Clostridioides difficile ispG – 4-hydroxy-3-methylbut-2-en-1-yl diphosphate synthase (flavodoxin)

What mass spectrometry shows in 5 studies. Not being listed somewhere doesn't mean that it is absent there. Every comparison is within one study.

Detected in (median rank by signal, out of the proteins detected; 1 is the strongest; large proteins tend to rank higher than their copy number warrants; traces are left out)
• spores  #240 of 1100 (1 study)
• cultured cells  #680 of 1600 (3 studies, 620 to 760)
• cultured cells (Clostridioides difficile with Agathobacter rectalis)  #770 of 1700 (1 study)

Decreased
• Clostridioides difficile ATCC 9689 cells grown in RCM medium in a transwell bottom chamber | co-culture with Bifidobacterium longum (separated by transwell membrane, 10 h) vs monoculture | 1.9-fold (n=4)